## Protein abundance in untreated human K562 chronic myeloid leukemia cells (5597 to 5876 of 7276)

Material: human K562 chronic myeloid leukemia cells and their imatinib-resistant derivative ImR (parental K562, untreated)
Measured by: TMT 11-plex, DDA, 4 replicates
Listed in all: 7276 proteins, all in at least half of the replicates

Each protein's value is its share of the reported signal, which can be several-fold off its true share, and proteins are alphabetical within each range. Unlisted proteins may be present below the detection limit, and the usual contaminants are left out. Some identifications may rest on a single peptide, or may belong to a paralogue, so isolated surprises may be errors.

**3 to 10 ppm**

| gene | name |
| --- | --- |
| ACAD11 | Acyl-CoA dehydrogenase family member 11 |
| ACD | Adrenocortical dysplasia protein homolog |
| ACTA1 | Actin, alpha skeletal muscle |
| ACTR5 | Actin-related protein 5 |
| ADAM15 | Disintegrin and metalloproteinase domain-containing protein 15 |
| ADCY7 | Adenylate cyclase type 7 |
| AGAP1 | Arf-GAP with GTPase, ANK repeat and PH domain-containing protein 1 |
| AJUBA | LIM domain-containing protein ajuba |
| ALAS1 | 5-aminolevulinate synthase, non-specific, mitochondrial |
| ALAS2 | 5-aminolevulinate synthase, erythroid-specific, mitochondrial |
| AMDHD2 | N-acetylglucosamine-6-phosphate deacetylase |
| ANKRD54 | Ankyrin repeat domain-containing protein 54 |
| AP5Z1 | AP-5 complex subunit zeta-1 |
| ARHGAP11A | Rho GTPase-activating protein 11A |
| ARHGAP15 | Rho GTPase-activating protein 15 |
| ARID4A | AT-rich interactive domain-containing protein 4A |
| ARRDC3 | Arrestin domain-containing protein 3 |
| ASXL2 | Putative Polycomb group protein ASXL2 |
| ATP6AP2 | Renin receptor |
| ATP6V0C | V-type proton ATPase 16 kDa proteolipid subunit c |
| BCAS3 | BCAS3 microtubule associated cell migration factor |
| C18orf21 | UPF0711 protein C18orf21 |
| C6orf89 | Bombesin receptor-activated protein C6orf89 |
| CAMLG | Guided entry of tail-anchored proteins factor CAMLG |
| CASKIN2 | Caskin-2 |
| CCDC71L | Coiled-coil domain-containing protein 71L |
| CCN1 | CCN family member 1 |
| CCNDBP1 | Cyclin-D1-binding protein 1 |
| CD9 | CD9 antigen |
| CDC14A | Dual specificity protein phosphatase CDC14A |
| CDCA7 | Cell division cycle-associated protein 7 |
| CENPE | Centromere-associated protein E |
| CENPT | Centromere protein T |
| CEP250 | Centrosome-associated protein CEP250 |
| CEP350 | Centrosome-associated protein 350 |
| CEP41 | Centrosomal protein of 41 kDa |
| CHM | Rab proteins geranylgeranyltransferase component A 1 |
| CLDND1 | Claudin domain-containing protein 1 |
| CNIH4 | Protein cornichon homolog 4 |
| CNK3/IPCEF1 | CNK3/IPCEF1 fusion protein |
| COL5A1 | Collagen alpha-1(V) chain |
| COQ3 | Ubiquinone biosynthesis O-methyltransferase, mitochondrial |
| CPS1 | Carbamoyl-phosphate synthase [ammonia], mitochondrial |
| CRACR2A | EF-hand calcium-binding domain-containing protein 4B |
| CRELD1 | Protein disulfide isomerase CRELD1 |
| DBI | Acyl-CoA-binding protein |
| DGKA | Diacylglycerol kinase alpha |
| DMTN | Dematin |
| DNAJC25 | DnaJ homolog subfamily C member 25 |
| DNM3 | Dynamin-3 |
| DUS1L | tRNA-dihydrouridine(16/17) synthase [NAD(P)(+)]-like |
| DYNC2I1 | Cytoplasmic dynein 2 intermediate chain 1 |
| DYNC2I2 | Cytoplasmic dynein 2 intermediate chain 2 |
| EEIG2 | EEIG family member 2 |
| EIF2AK3 | Eukaryotic translation initiation factor 2-alpha kinase 3 |
| ELOVL5 | Very long chain fatty acid elongase 5 |
| ENTPD5 | Nucleoside diphosphate phosphatase ENTPD5 |
| EPHB6 | Ephrin type-B receptor 6 |
| F10 | Coagulation factor X |
| FANCA | Fanconi anemia group A protein |
| FBXO38 | F-box only protein 38 |
| FHIP2A | FHF complex subunit HOOK interacting protein 2A |
| FHL1 | Four and a half LIM domains protein 1 |
| FITM2 | Acyl-coenzyme A diphosphatase FITM2 |
| FKBP14 | Peptidyl-prolyl cis-trans isomerase FKBP14 |
| FOXJ3 | Forkhead box protein J3 |
| FURIN | Furin |
| FYN | Tyrosine-protein kinase Fyn |
| GATAD1 | GATA zinc finger domain-containing protein 1 |
| GFER | FAD-linked sulfhydryl oxidase ALR |
| GINS4 | DNA replication complex GINS protein SLD5 |
| GLIPR2 | Golgi-associated plant pathogenesis-related protein 1 |
| GNPNAT1 | Glucosamine 6-phosphate N-acetyltransferase |
| GOLPH3L | Golgi phosphoprotein 3-like |
| GORASP1 | Golgi reassembly-stacking protein 1 |
| GPA33 | Cell surface A33 antigen |
| GRAMD1A | Protein Aster-A |
| HAUS8 | HAUS augmin-like complex subunit 8 |
| HPS1 | BLOC-3 complex member HPS1 |
| HYCC2 | Hyccin 2 |
| ID1 | DNA-binding protein inhibitor ID-1 |
| IFT140 | Intraflagellar transport protein 140 homolog |
| IGFBP2 | Insulin-like growth factor-binding protein 2 |
| ING5 | Inhibitor of growth protein 5 |
| INPP5K | Inositol polyphosphate 5-phosphatase K |
| KIAA1586 | E3 SUMO-protein ligase KIAA1586 |
| KIF18A | Kinesin-like protein KIF18A |
| KLHL18 | Kelch-like protein 18 |
| LIN54 | Protein lin-54 homolog |
| LPGAT1 | Acyl-CoA:lysophosphatidylglycerol acyltransferase 1 |
| LPIN2 | Phosphatidate phosphatase LPIN2 |
| LRRC14 | Leucine-rich repeat-containing protein 14 |
| LRRC58 | Leucine-rich repeat-containing protein 58 |
| LRRCC1 | Leucine-rich repeat and coiled-coil domain-containing protein 1 |
| MAF1 | Repressor of RNA polymerase III transcription MAF1 homolog |
| MAGEA1 | Melanoma-associated antigen 1 |
| MAN2A2 | Alpha-mannosidase 2x |
| MAP4K2 | Mitogen-activated protein kinase kinase kinase kinase 2 |
| MBTPS2 | Membrane-bound transcription factor site-2 protease |
| MCAT | Malonyl-CoA-acyl carrier protein transacylase, mitochondrial |
| MCUB | Calcium uniporter regulatory subunit MCUb, mitochondrial |
| MED13L | Mediator of RNA polymerase II transcription subunit 13-like |
| MED27 | Mediator of RNA polymerase II transcription subunit 27 |
| MED6 | Mediator of RNA polymerase II transcription subunit 6 |
| MELK | Maternal embryonic leucine zipper kinase |
| MGAT4B | Alpha-1,3-mannosyl-glycoprotein 4-beta-N-acetylglucosaminyltransferase B |
| MLLT10 | Protein AF-10 |
| MOCOS | Molybdenum cofactor sulfurase |
| MPHOSPH9 | M-phase phosphoprotein 9 |
| MRPL18 | Large ribosomal subunit protein uL18m |
| MSL1 | Male-specific lethal 1 homolog |
| MT-ND2 | NADH-ubiquinone oxidoreductase chain 2 |
| MT-ND6 | NADH-ubiquinone oxidoreductase chain 6 |
| MTERF3 | Transcription termination factor 3, mitochondrial |
| MUTYH | Adenine DNA glycosylase |
| MYC | Myc proto-oncogene protein |
| NADK | NAD kinase |
| NCOA2 | Nuclear receptor coactivator 2 |
| NDUFA7 | NADH dehydrogenase [ubiquinone] 1 alpha subcomplex subunit 7 |
| NFATC1 | Nuclear factor of activated T-cells, cytoplasmic 1 |
| NFE2 | Transcription factor NF-E2 45 kDa subunit |
| NRDE2 | Nuclear exosome regulator NRDE2 |
| NT5DC3 | 5'-nucleotidase domain-containing protein 3 |
| OMD | Osteomodulin |
| OSBPL11 | Oxysterol-binding protein-related protein 11 |
| OSBPL5 | Oxysterol-binding protein-related protein 5 |
| PANX1 | Pannexin-1 |
| PER1 | Period circadian protein homolog 1 |
| PEX13 | Peroxisomal membrane protein PEX13 |
| PGM2L1 | Glucose 1,6-bisphosphate synthase |
| PHYH | Phytanoyl-CoA dioxygenase, peroxisomal |
| PIAS4 | E3 SUMO-protein ligase PIAS4 |
| PIGG | GPI ethanolamine phosphate transferase 2, catalytic subunit |
| PIK3CA | Phosphatidylinositol 4,5-bisphosphate 3-kinase catalytic subunit alpha isoform |
| PISD | Phosphatidylserine decarboxylase proenzyme, mitochondrial |
| PLD1 | Phospholipase D1 |
| POLE2 | DNA polymerase epsilon subunit 2 |
| PRIMPOL | DNA-directed primase/polymerase protein |
| PRNP | Major prion protein |
| PROSER1 | Proline and serine-rich protein 1 |
| PRR11 | Proline-rich protein 11 |
| PSEN2 | Presenilin-2 |
| PTCD2 | Pentatricopeptide repeat-containing protein 2, mitochondrial |
| PVR | Poliovirus receptor |
| RAB8B | Ras-related protein Rab-8B |
| RAD17 | Cell cycle checkpoint protein RAD17 |
| RAD54B | DNA repair and recombination protein RAD54B |
| RALGAPA1 | Ral GTPase-activating protein subunit alpha-1 |
| RBM15B | Putative RNA-binding protein 15B |
| RBM23 | Probable RNA-binding protein 23 |
| RERE | Arginine-glutamic acid dipeptide repeats protein |
| RFWD3 | E3 ubiquitin-protein ligase RFWD3 |
| RNF115 | E3 ubiquitin-protein ligase RNF115 |
| RNF121 | E3 ubiquitin ligase RNF121 |
| RNF149 | E3 ubiquitin-protein ligase RNF149 |
| RNF220 | E3 ubiquitin-protein ligase RNF220 |
| RNF41 | E3 ubiquitin-protein ligase NRDP1 |
| RP9 | Retinitis pigmentosa 9 protein |
| RPP38 | Ribonuclease P protein subunit p38 |
| RPS6KA5 | Ribosomal protein S6 kinase alpha-5 |
| SENP2 | Sentrin-specific protease 2 |
| SIK2 | Serine/threonine-protein kinase SIK2 |
| SIMC1 | SUMO-interacting motif-containing protein 1 |
| SIRT7 | NAD-dependent protein deacetylase sirtuin-7 |
| SLC39A11 | Zinc transporter ZIP11 |
| SLC43A1 | Large neutral amino acids transporter small subunit 3 |
| SPARC | SPARC |
| SRGN | Serglycin |
| ST6GAL1 | Beta-galactoside alpha-2,6-sialyltransferase 1 |
| STARD7 | StAR-related lipid transfer protein 7, mitochondrial |
| STK11 | Serine/threonine-protein kinase STK11 |
| STMN3 | Stathmin-3 |
| SUPT20H | Transcription factor SPT20 homolog |
| SVIL | Supervillin |
| SYNE3 | Nesprin-3 |
| SZRD1 | SUZ RNA-binding domain-containing |
| TBC1D4 | TBC1 domain family member 4 |
| TBC1D7 | TBC1 domain family member 7 |
| TEFM | Transcription elongation factor, mitochondrial |
| TENT2 | Poly(A) RNA polymerase GLD2 |
| TERF1 | Telomeric repeat-binding factor 1 |
| TESC | Calcineurin B homologous protein 3 |
| TMEM161B | Transmembrane protein 161B |
| TMEM237 | Transmembrane protein 237 |
| TMEM9B | Transmembrane protein 9B |
| TNFAIP3 | Tumor necrosis factor alpha-induced protein 3 |
| TPRN | Taperin |
| TRIM59 | Tripartite motif-containing protein 59 |
| TRIM68 | E3 ubiquitin-protein ligase TRIM68 |
| TRNAU1AP | tRNA selenocysteine 1-associated protein 1 |
| TRUB2 | Pseudouridylate synthase TRUB2, mitochondrial |
| TSPAN31 | Tetraspanin-31 |
| TTC19 | Tetratricopeptide repeat protein 19, mitochondrial |
| TUBB8 | Tubulin beta-8 chain |
| UBB | Polyubiquitin-B |
| UBE2D1 | Ubiquitin-conjugating enzyme E2 D1 |
| UBE3B | Ubiquitin-protein ligase E3B |
| UBE3D | E3 ubiquitin-protein ligase E3D |
| UFC1 | Ubiquitin-fold modifier-conjugating enzyme 1 |
| UGCG | Ceramide glucosyltransferase |
| UNC93B1 | Protein unc-93 homolog B1 |
| UPRT | Uracil phosphoribosyltransferase homolog |
| USP42 | Ubiquitin carboxyl-terminal hydrolase 42 |
| VNN1 | Pantetheinase |
| VPS28 | Vacuolar protein sorting-associated protein 28 homolog |
| WDR35 | WD repeat-containing protein 35 |
| WDR45B | WD repeat domain phosphoinositide-interacting protein 3 |
| WDR83 | WD repeat domain-containing protein 83 |
| WIPF2 | WAS/WASL-interacting protein family member 2 |
| XPA | DNA repair protein complementing XP-A cells |
| YAF2 | YY1-associated factor 2 |
| YY2 | Transcription factor YY2 |
| ZBTB7A | Zinc finger and BTB domain-containing protein 7A |
| ZBTB7B | Zinc finger and BTB domain-containing protein 7B |
| ZBTB9 | Zinc finger and BTB domain-containing protein 9 |
| ZC3H3 | Zinc finger CCCH domain-containing protein 3 |
| ZFAND2B | AN1-type zinc finger protein 2B |
| ZFYVE1 | Zinc finger FYVE domain-containing protein 1 |
| ZFYVE27 | Protrudin |
| ZNF148 | Zinc finger protein 148 |
| ZNF280D | Zinc finger protein 280D |
| ZNF816 | Zinc finger protein 816 |
| ZNF888 | Zinc finger protein 888 |
| ZRSR2 | U2 small nuclear ribonucleoprotein auxiliary factor 35 kDa subunit-related protein 2 |

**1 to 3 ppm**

| symbol | protein name |
| --- | --- |
| ABT1 | Activator of basal transcription 1 |
| ALKBH3 | Alpha-ketoglutarate-dependent dioxygenase alkB homolog 3 |
| ARL5A | ADP-ribosylation factor-like protein 5A |
| ASNSD1 | Asparagine synthetase domain-containing protein 1 |
| BAP1 | Ubiquitin carboxyl-terminal hydrolase BAP1 |
| BLTP3B | Bridge-like lipid transfer protein family member 3B |
| C1GALT1 | Glycoprotein-N-acetylgalactosamine 3-beta-galactosyltransferase 1 |
| C1orf52 | UPF0690 protein C1orf52 |
| C3orf38 | Uncharacterized protein C3orf38 |
| CACNA1E | Voltage-dependent R-type calcium channel subunit alpha-1E |
| CCNT2 | Cyclin-T2 |
| CNNM3 | Metal transporter CNNM3 |
| E2F3 | Transcription factor E2F3 |
| FAM193A | Protein FAM193A |
| FRMD8 | FERM domain-containing protein 8 |
| IPP | Actin-binding protein IPP |
| KAT6A | Histone acetyltransferase KAT6A |
| KCTD10 | BTB/POZ domain-containing adapter for CUL3-mediated RhoA degradation protein 3 |
| MAP3K2 | Mitogen-activated protein kinase kinase kinase 2 |
| MBD2 | Methyl-CpG-binding domain protein 2 |
| METTL18 | Histidine protein methyltransferase 1 homolog |
| MGST1 | Microsomal glutathione S-transferase 1 |
| MICB | MHC class I polypeptide-related sequence B |
| MPDZ | Multiple PDZ domain protein |
| MRPL50 | Large ribosomal subunit protein mL50 |
| MRPS15 | Small ribosomal subunit protein uS15m |
| NDUFAF6 | NADH dehydrogenase (ubiquinone) complex I, assembly factor 6 |
| NR2C2 | Nuclear receptor subfamily 2 group C member 2 |
| NTHL1 | Endonuclease III-like protein 1 |
| OIP5 | Protein Mis18-beta |
| P2RX4 | P2X purinoceptor 4 |
| PAN2 | PAN2-PAN3 deadenylation complex catalytic subunit PAN2 |
| PARD6B | Partitioning defective 6 homolog beta |
| PDCD10 | Programmed cell death protein 10 |
| POT1 | Protection of telomeres protein 1 |
| RAD51C | DNA repair protein RAD51 homolog 3 |
| RBM47 | RNA-binding protein 47 |
| RINL | Ras and Rab interactor-like protein |
| RNF34 | E3 ubiquitin-protein ligase RNF34 |
| RXRA | Retinoic acid receptor RXR-alpha |
| SALL2 | Sal-like protein 2 |
| SHB | SH2 domain-containing adapter protein B |
| SKA1 | SKA complex subunit 1 |
| SLC18B1 | MFS-type transporter SLC18B1 |
| SLC25A32 | Solute carrier family 25 member 32 |
| SLC5A3 | Sodium/myo-inositol cotransporter |
| STK39 | STE20/SPS1-related proline-alanine-rich protein kinase |
| STRADA | STE20-related kinase adapter protein alpha |
| TBC1D14 | TBC1 domain family member 14 |
| TRMT10A | tRNA methyltransferase 10 homolog A |
| TSPAN13 | Tetraspanin-13 |
| TTYH3 | Protein tweety homolog 3 |
| UBE2B | Ubiquitin-conjugating enzyme E2 B |
| UBE2T | Ubiquitin-conjugating enzyme E2 T |
| VAMP2 | Vesicle-associated membrane protein 2 |
| VPS26C | Vacuolar protein sorting-associated protein 26C |